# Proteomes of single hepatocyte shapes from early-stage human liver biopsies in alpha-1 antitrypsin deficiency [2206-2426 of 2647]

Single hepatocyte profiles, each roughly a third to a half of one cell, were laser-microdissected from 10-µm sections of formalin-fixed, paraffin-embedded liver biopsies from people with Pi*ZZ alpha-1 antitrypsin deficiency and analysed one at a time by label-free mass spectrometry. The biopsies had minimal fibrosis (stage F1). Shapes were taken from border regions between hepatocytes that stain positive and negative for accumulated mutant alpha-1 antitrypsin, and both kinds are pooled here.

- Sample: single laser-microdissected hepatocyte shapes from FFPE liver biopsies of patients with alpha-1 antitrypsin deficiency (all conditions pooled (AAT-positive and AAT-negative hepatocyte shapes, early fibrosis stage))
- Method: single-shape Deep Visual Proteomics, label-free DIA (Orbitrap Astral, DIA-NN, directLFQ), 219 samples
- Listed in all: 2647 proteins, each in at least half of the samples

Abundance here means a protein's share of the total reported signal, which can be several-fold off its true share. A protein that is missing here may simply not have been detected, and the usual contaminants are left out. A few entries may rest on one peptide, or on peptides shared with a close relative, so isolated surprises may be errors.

CHCHD6 (MICOS complex subunit MIC25): 5 ppm, detected in 134 of 219; DNAJC7 (DnaJ homolog subfamily C member 7): 5 ppm, detected in 171 of 219; CYRIB (CYFIP-related Rac1 interactor B): 4.9 ppm, detected in 147 of 219; TCERG1 (Transcription elongation regulator 1): 4.9 ppm, detected in 137 of 219; PTRH2 (Peptidyl-tRNA hydrolase 2, mitochondrial): 4.9 ppm, detected in 142 of 219; PSMF1 (Proteasome inhibitor PI31 subunit): 4.9 ppm, detected in 143 of 219; OGFR (Opioid growth factor receptor): 4.9 ppm, detected in 157 of 219; SUGCT (Succinyl-CoA:glutarate CoA-transferase): 4.9 ppm, detected in 129 of 219; CELF1 (CUGBP Elav-like family member 1): 4.9 ppm, detected in 119 of 219; MTM1 (Myotubularin): 4.9 ppm, detected in 154 of 219; NUMB (Protein numb homolog): 4.8 ppm, detected in 119 of 219; CSTF2 (Cleavage stimulation factor subunit 2): 4.8 ppm, detected in 141 of 219; SLC27A4 (Long-chain fatty acid transport protein 4): 4.8 ppm, detected in 173 of 219; HECTD1 (E3 ubiquitin-protein ligase HECTD1): 4.8 ppm, detected in 162 of 219; TCEA1 (Transcription elongation factor A protein 1): 4.8 ppm, detected in 139 of 219; ACBD3 (Golgi resident protein GCP60): 4.8 ppm, detected in 132 of 219; MPDU1 (Mannose-P-dolichol utilization defect 1 protein): 4.8 ppm, detected in 171 of 219.
TM9SF4 (Transmembrane 9 superfamily member 4): 4.8 ppm, detected in 137 of 219; MAN1A1 (Mannosyl-oligosaccharide 1,2-alpha-mannosidase IA): 4.8 ppm, detected in 148 of 219; SCD (Stearoyl-CoA desaturase): 4.7 ppm, detected in 112 of 219; CLCC1 (Chloride channel CLIC-like protein 1): 4.7 ppm, detected in 145 of 219; SKIC2 (Superkiller complex protein 2): 4.7 ppm, detected in 151 of 219; MRPL43 (Large ribosomal subunit protein mL43): 4.7 ppm, detected in 162 of 219; MRPL41 (Large ribosomal subunit protein mL41): 4.7 ppm, detected in 164 of 219; KPNA4 (Importin subunit alpha-3): 4.7 ppm, detected in 149 of 219; MAP7 (Ensconsin): 4.7 ppm, detected in 131 of 219; RAPH1 (Ras-associated and pleckstrin homology domains-containing protein 1): 4.7 ppm, detected in 162 of 219; EPM2A (Laforin): 4.7 ppm, detected in 151 of 219; MME (Neprilysin): 4.7 ppm, detected in 110 of 219; DOLPP1 (Dolichyldiphosphatase 1): 4.7 ppm, detected in 146 of 219; STX7 (Syntaxin-7): 4.6 ppm, detected in 111 of 219; SMAP2 (Stromal membrane-associated protein 2): 4.6 ppm, detected in 168 of 219; STAT5B (Signal transducer and activator of transcription 5B): 4.6 ppm, detected in 168 of 219; IGSF8 (Immunoglobulin superfamily member 8): 4.6 ppm, detected in 136 of 219.
PPP1CB (Serine/threonine-protein phosphatase PP1-beta catalytic subunit): 4.6 ppm, detected in 148 of 219; PLIN3 (Perilipin-3): 4.6 ppm, detected in 120 of 219; TXLNA (Alpha-taxilin): 4.6 ppm, detected in 136 of 219; CBX3 (Chromobox protein homolog 3): 4.5 ppm, detected in 127 of 219; COMTD1 (Catechol O-methyltransferase domain-containing protein 1): 4.5 ppm, detected in 158 of 219; MARCKS (Myristoylated alanine-rich C-kinase substrate): 4.5 ppm, detected in 111 of 219; ATAD1 (Outer mitochondrial transmembrane helix translocase): 4.5 ppm, detected in 158 of 219; PPP5C (Serine/threonine-protein phosphatase 5): 4.5 ppm, detected in 153 of 219; FARSB (Phenylalanine--tRNA ligase beta subunit): 4.5 ppm, detected in 175 of 219; UBE4A (Ubiquitin conjugation factor E4 A): 4.5 ppm, detected in 161 of 219; IGKV4-1 (Immunoglobulin kappa variable 4-1): 4.4 ppm, detected in 138 of 219; TMEM192 (Transmembrane protein 192): 4.4 ppm, detected in 136 of 219; GLUL (Glutamine synthetase): 4.4 ppm, detected in 120 of 219; NFU1 (NFU1 iron-sulfur cluster scaffold homolog, mitochondrial): 4.4 ppm, detected in 140 of 219; TWF2 (Twinfilin-2): 4.4 ppm, detected in 136 of 219; COL4A1 (Collagen alpha-1(IV) chain): 4.4 ppm, detected in 129 of 219; TOM1L1 (TOM1-like protein 1): 4.4 ppm, detected in 166 of 219.
PPOX (Protoporphyrinogen oxidase): 4.4 ppm, detected in 158 of 219; GAPVD1 (GTPase-activating protein and VPS9 domain-containing protein 1): 4.4 ppm, detected in 174 of 219; UBE2K (Ubiquitin-conjugating enzyme E2 K): 4.3 ppm, detected in 153 of 219; NIBAN2 (Protein Niban 2): 4.3 ppm, detected in 140 of 219; TM9SF2 (Transmembrane 9 superfamily member 2): 4.3 ppm, detected in 154 of 219; DYNLRB1 (Dynein light chain roadblock-type 1): 4.3 ppm, detected in 116 of 219; PPP1CC (Serine/threonine-protein phosphatase PP1-gamma catalytic subunit): 4.3 ppm, detected in 171 of 219; STXBP2 (Syntaxin-binding protein 2): 4.3 ppm, detected in 119 of 219; CHMP4A (Charged multivesicular body protein 4a): 4.3 ppm, detected in 156 of 219; FBXO22 (F-box only protein 22): 4.3 ppm, detected in 144 of 219; PPM1F (Protein phosphatase 1F): 4.2 ppm, detected in 144 of 219; NHLRC2 (NHL repeat-containing protein 2): 4.2 ppm, detected in 151 of 219; DCTN2 (Dynactin subunit 2): 4.2 ppm, detected in 158 of 219; UBE2I (SUMO-conjugating enzyme UBC9): 4.2 ppm, detected in 152 of 219; STAC2 (SH3 and cysteine-rich domain-containing protein 2): 4.2 ppm, detected in 118 of 219; PEX11B (Peroxisomal membrane protein 11B): 4.2 ppm, detected in 144 of 219; AS3MT (Arsenite methyltransferase): 4.2 ppm, detected in 152 of 219.
MAN2A1 (Alpha-mannosidase 2): 4.2 ppm, detected in 116 of 219; MARCKSL1 (MARCKS-related protein): 4.1 ppm, detected in 138 of 219; CDC42BPB (Serine/threonine-protein kinase MRCK beta): 4.1 ppm, detected in 140 of 219; SRSF9 (Serine/arginine-rich splicing factor 9): 4.1 ppm, detected in 125 of 219; UFSP2 (Ufm1-specific protease 2): 4.1 ppm, detected in 133 of 219; UBA2 (SUMO-activating enzyme subunit 2): 4.1 ppm, detected in 126 of 219; RDH14 (Retinol dehydrogenase 14): 4.1 ppm, detected in 165 of 219; TIMM21 (Mitochondrial import inner membrane translocase subunit Tim21): 4.1 ppm, detected in 132 of 219; YIPF5 (Protein YIPF5): 4.1 ppm, detected in 144 of 219; TOP2B (DNA topoisomerase 2-beta): 4.1 ppm, detected in 148 of 219; ABHD6 (Monoacylglycerol lipase ABHD6): 4.1 ppm, detected in 142 of 219; MINPP1 (Multiple inositol polyphosphate phosphatase 1): 4 ppm, detected in 145 of 219; LMF2 (Lipase maturation factor 2): 4 ppm, detected in 137 of 219; BAG2 (BAG family molecular chaperone regulator 2): 4 ppm, detected in 134 of 219; MYO1D (Unconventional myosin-Id): 4 ppm, detected in 159 of 219; SUPT16H (FACT complex subunit SPT16): 4 ppm, detected in 126 of 219; C2 (Complement C2): 4 ppm, detected in 156 of 219.
NAT10 (RNA cytidine acetyltransferase): 4 ppm, detected in 133 of 219; GHITM (Growth hormone-inducible transmembrane protein): 4 ppm, detected in 154 of 219; TMEM167A (Protein kish-A): 4 ppm, detected in 144 of 219; GOLGA2 (Golgin subfamily A member 2): 4 ppm, detected in 149 of 219; CCDC50 (Coiled-coil domain-containing protein 50): 3.9 ppm, detected in 161 of 219; USP47 (Ubiquitin carboxyl-terminal hydrolase 47): 3.9 ppm, detected in 175 of 219; TPD52L2 (Tumor protein D54): 3.9 ppm, detected in 151 of 219; COX7C (Cytochrome c oxidase subunit 7C, mitochondrial): 3.9 ppm, detected in 114 of 219; EML2 (Echinoderm microtubule-associated protein-like 2): 3.9 ppm, detected in 142 of 219; FKBP8 (Peptidyl-prolyl cis-trans isomerase FKBP8): 3.9 ppm, detected in 113 of 219; SETD7 (Histone-lysine N-methyltransferase SETD7): 3.9 ppm, detected in 142 of 219; CD2AP (CD2-associated protein): 3.8 ppm, detected in 170 of 219; MECR (Enoyl-[acyl-carrier-protein] reductase, mitochondrial): 3.8 ppm, detected in 120 of 219; NTPCR (Cancer-related nucleoside-triphosphatase): 3.8 ppm, detected in 148 of 219; XPNPEP1 (Xaa-Pro aminopeptidase 1): 3.8 ppm, detected in 158 of 219; ABCD1 (ATP-binding cassette sub-family D member 1): 3.8 ppm, detected in 137 of 219; ATAD3B (ATPase family AAA domain-containing protein 3B): 3.8 ppm, detected in 170 of 219.
RETREG3 (Reticulophagy regulator 3): 3.8 ppm, detected in 127 of 219; DYNC1LI2 (Cytoplasmic dynein 1 light intermediate chain 2): 3.8 ppm, detected in 152 of 219; PFDN5 (Prefoldin subunit 5): 3.8 ppm, detected in 127 of 219; TBRG4 (FAST kinase domain-containing protein 4): 3.8 ppm, detected in 152 of 219; CST3 (Cystatin-C): 3.8 ppm, detected in 118 of 219; AASDHPPT (L-aminoadipate-semialdehyde dehydrogenase-phosphopantetheinyl transferase): 3.8 ppm, detected in 137 of 219; CUL1 (Cullin-1): 3.8 ppm, detected in 134 of 219; MT-ND5 (NADH-ubiquinone oxidoreductase chain 5): 3.8 ppm, detected in 132 of 219; SLC30A1 (Proton-coupled zinc antiporter SLC30A1): 3.8 ppm, detected in 162 of 219; PTPRF (Receptor-type tyrosine-protein phosphatase F): 3.7 ppm, detected in 151 of 219; NDUFB3 (NADH dehydrogenase [ubiquinone] 1 beta subcomplex subunit 3): 3.7 ppm, detected in 157 of 219; RBM4 (RNA-binding protein 4): 3.7 ppm, detected in 137 of 219; VAC14 (Protein VAC14 homolog): 3.7 ppm, detected in 168 of 219; KYAT3 (Kynurenine--oxoglutarate transaminase 3): 3.7 ppm, detected in 119 of 219; NARS2 (Asparaginyl-tRNA synthetase): 3.7 ppm, detected in 150 of 219; DAP (Death-associated protein 1): 3.7 ppm, detected in 135 of 219; CNOT1 (CCR4-NOT transcription complex subunit 1): 3.7 ppm, detected in 181 of 219.
PPP3CA (Protein phosphatase 3 catalytic subunit alpha): 3.6 ppm, detected in 126 of 219; FNDC3A (Fibronectin type-III domain-containing protein 3A): 3.6 ppm, detected in 132 of 219; CCAR1 (Cell division cycle and apoptosis regulator protein 1): 3.6 ppm, detected in 113 of 219; CACYBP (Calcyclin-binding protein): 3.6 ppm, detected in 167 of 219; SKIC3 (Superkiller complex protein 3): 3.6 ppm, detected in 155 of 219; NBAS (NBAS subunit of NRZ tethering complex): 3.6 ppm, detected in 151 of 219; PPFIBP1 (Liprin-beta-1): 3.6 ppm, detected in 159 of 219; FIP1L1 (Pre-mRNA 3'-end-processing factor FIP1): 3.6 ppm, detected in 115 of 219; UBA5 (Ubiquitin-like modifier-activating enzyme 5): 3.6 ppm, detected in 143 of 219; NME3 (Nucleoside diphosphate kinase 3): 3.5 ppm, detected in 129 of 219; LRG1 (Leucine-rich alpha-2-glycoprotein): 3.5 ppm, detected in 134 of 219; GRIPAP1 (GRIP1-associated protein 1): 3.5 ppm, detected in 124 of 219; DDO (D-aspartate oxidase): 3.5 ppm, detected in 126 of 219; NOL3 (Nucleolar protein 3): 3.5 ppm, detected in 155 of 219; ARMC1 (Armadillo repeat-containing protein 1): 3.5 ppm, detected in 135 of 219; VASP (Vasodilator-stimulated phosphoprotein): 3.5 ppm, detected in 142 of 219; NADSYN1 (Glutamine-dependent NAD(+) synthetase): 3.5 ppm, detected in 128 of 219.
SNX4 (Sorting nexin-4): 3.5 ppm, detected in 120 of 219; HGS (Hepatocyte growth factor-regulated tyrosine kinase substrate): 3.5 ppm, detected in 112 of 219; NCKAP1 (Nck-associated protein 1): 3.5 ppm, detected in 157 of 219; HOOK1 (Protein Hook homolog 1): 3.5 ppm, detected in 135 of 219; EIF2A (Eukaryotic translation initiation factor 2A): 3.5 ppm, detected in 155 of 219; TSN (Translin): 3.5 ppm, detected in 111 of 219; ABHD16A (Phosphatidylserine lipase ABHD16A): 3.5 ppm, detected in 137 of 219; WDR91 (WD repeat-containing protein 91): 3.4 ppm, detected in 147 of 219; COTL1 (Coactosin-like protein): 3.4 ppm, detected in 114 of 219; PAXX (Protein PAXX): 3.4 ppm, detected in 159 of 219; BOK (Bcl-2-related ovarian killer protein): 3.4 ppm, detected in 155 of 219; ARMC10 (Armadillo repeat-containing protein 10): 3.4 ppm, detected in 153 of 219; IST1 (IST1 homolog): 3.4 ppm, detected in 136 of 219; GPT2 (Alanine aminotransferase 2): 3.4 ppm, detected in 113 of 219; NAPG (Gamma-soluble NSF attachment protein): 3.4 ppm, detected in 155 of 219; KDSR (3-ketodihydrosphingosine reductase): 3.4 ppm, detected in 146 of 219; PFDN1 (Prefoldin subunit 1): 3.4 ppm, detected in 145 of 219.
MARS2 (Methionine--tRNA ligase, mitochondrial): 3.4 ppm, detected in 163 of 219; CMC2 (COX assembly mitochondrial protein 2 homolog): 3.4 ppm, detected in 137 of 219; LBP (Lipopolysaccharide-binding protein): 3.3 ppm, detected in 125 of 219; BACC1 (BPTF-associated chromatin complex component 1): 3.3 ppm, detected in 120 of 219; CXADR (Coxsackievirus and adenovirus receptor): 3.3 ppm, detected in 129 of 219; GMDS (GDP-mannose 4,6 dehydratase): 3.3 ppm, detected in 137 of 219; MAPRE2 (Microtubule-associated protein RP/EB family member 2): 3.3 ppm, detected in 120 of 219; PLXNB2 (Plexin-B2): 3.3 ppm, detected in 136 of 219; DNAJC25 (DnaJ homolog subfamily C member 25): 3.3 ppm, detected in 136 of 219; SNX9 (Sorting nexin-9): 3.3 ppm, detected in 132 of 219; IGLV1-47 (Immunoglobulin lambda variable 1-47): 3.3 ppm, detected in 130 of 219; MOCOS (Molybdenum cofactor sulfurase): 3.3 ppm, detected in 150 of 219; ENOPH1 (Enolase-phosphatase E1): 3.3 ppm, detected in 145 of 219; MRPL1 (Large ribosomal subunit protein uL1m): 3.3 ppm, detected in 126 of 219; MRPL37 (Large ribosomal subunit protein mL37): 3.3 ppm, detected in 140 of 219; ARAF (Serine/threonine-protein kinase A-Raf): 3.2 ppm, detected in 146 of 219; FLAD1 (FAD synthase): 3.2 ppm, detected in 151 of 219.
HDAC1/HDAC2 (Histone deacetylase 1): 3.2 ppm, detected in 143 of 219; DEK (Protein DEK): 3.2 ppm, detected in 119 of 219; RELA (Transcription factor p65): 3.2 ppm, detected in 146 of 219; ZFYVE19 (Abscission/NoCut checkpoint regulator): 3.2 ppm, detected in 130 of 219; SUN2 (SUN domain-containing protein 2): 3.2 ppm, detected in 136 of 219; CHMP6 (Charged multivesicular body protein 6): 3.2 ppm, detected in 120 of 219; FAM114A1 (Protein NOXP20): 3.2 ppm, detected in 120 of 219; OCLN (Occludin): 3.2 ppm, detected in 134 of 219; RAB35 (Ras-related protein Rab-35): 3.2 ppm, detected in 147 of 219; ESYT2 (Extended synaptotagmin-2): 3.2 ppm, detected in 142 of 219; TOMM40 (Mitochondrial import receptor subunit TOM40 homolog): 3.2 ppm, detected in 115 of 219; ARHGAP35 (Rho GTPase-activating protein 35): 3.1 ppm, detected in 151 of 219; C6 (Complement component C6): 3.1 ppm, detected in 140 of 219; TUBB6 (Tubulin beta-6 chain): 3.1 ppm, detected in 145 of 219; IPO7 (Importin-7): 3.1 ppm, detected in 155 of 219; SOD3 (Extracellular superoxide dismutase [Cu-Zn]): 3.1 ppm, detected in 132 of 219; OPTN (Optineurin): 3.1 ppm, detected in 167 of 219.
RANBP2 (E3 SUMO-protein ligase RanBP2): 3.1 ppm, detected in 140 of 219; DVL3 (Segment polarity protein dishevelled homolog DVL-3): 3.1 ppm, detected in 168 of 219; MYADM (Myeloid-associated differentiation marker): 3.1 ppm, detected in 154 of 219; VPS13A (Intermembrane lipid transfer protein VPS13A): 3.1 ppm, detected in 145 of 219; VNN1 (Pantetheinase): 3.1 ppm, detected in 133 of 219; ASPSCR1 (Tether containing UBX domain for GLUT4): 3.1 ppm, detected in 160 of 219; CIAPIN1 (Anamorsin): 3.1 ppm, detected in 135 of 219; TMEM230 (Transmembrane protein 230): 3 ppm, detected in 133 of 219; PNKD (Probable thioesterase PNKD): 3 ppm, detected in 132 of 219; IPO4 (Importin-4): 3 ppm, detected in 172 of 219; ASCC3 (Activating signal cointegrator 1 complex subunit 3): 3 ppm, detected in 128 of 219; LEMD2 (LEM domain-containing protein 2): 3 ppm, detected in 150 of 219; SAFB2 (Scaffold attachment factor B2): 3 ppm, detected in 114 of 219; TNS2 (Tensin-2): 3 ppm, detected in 151 of 219; EMC2 (ER membrane protein complex subunit 2): 3 ppm, detected in 147 of 219; SLC3A2 (Amino acid transporter heavy chain SLC3A2): 3 ppm, detected in 136 of 219; MRPL53 (Large ribosomal subunit protein mL53): 3 ppm, detected in 123 of 219.
CSNK1A1 (Casein kinase I isoform alpha): 3 ppm, detected in 156 of 219; BTN3A1 (Butyrophilin subfamily 3 member A1): 3 ppm, detected in 117 of 219; LACTB2 (Endoribonuclease LACTB2): 3 ppm, detected in 128 of 219; PGM5 (Phosphoglucomutase-like protein 5): 3 ppm, detected in 121 of 219; NIF3L1 (NIF3-like protein 1): 3 ppm, detected in 110 of 219; LLGL2 (LLGL scribble cell polarity complex component 2): 3 ppm, detected in 149 of 219; ATP6V1H (V-type proton ATPase subunit H): 3 ppm, detected in 155 of 219; PRMT1 (Protein arginine N-methyltransferase 1): 3 ppm, detected in 132 of 219; CLIP1 (CAP-Gly domain-containing linker protein 1): 3 ppm, detected in 141 of 219; RAD23A (UV excision repair protein RAD23 homolog A): 2.9 ppm, detected in 123 of 219; HIP1R (Huntingtin-interacting protein 1-related protein): 2.9 ppm, detected in 156 of 219; LUC7L3 (Luc7-like protein 3): 2.9 ppm, detected in 117 of 219; ASCC2 (Activating signal cointegrator 1 complex subunit 2): 2.9 ppm, detected in 140 of 219; NDUFA3 (NADH dehydrogenase [ubiquinone] 1 alpha subcomplex subunit 3): 2.9 ppm, detected in 115 of 219; IGHV3-7 (Immunoglobulin heavy variable 3-7): 2.9 ppm, detected in 116 of 219; SURF1 (Surfeit locus protein 1): 2.9 ppm, detected in 166 of 219; EHBP1 (EH domain-binding protein 1): 2.9 ppm, detected in 137 of 219.